**Chlorocebus sabaeus SP100 – SP100 nuclear antigen**

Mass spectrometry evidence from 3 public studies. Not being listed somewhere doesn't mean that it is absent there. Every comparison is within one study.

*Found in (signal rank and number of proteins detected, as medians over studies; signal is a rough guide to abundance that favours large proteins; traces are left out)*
Vero E6 cells (Chlorocebus sabaeus with Severe acute respiratory syndrome coronavirus 2)  rank 2600 of 5200 (2 studies, 1700 to 3600)
Vero E6 cells  rank 3700 of 6100 (1 study)
COS-7 cells  rank 5100 of 7900 (1 study)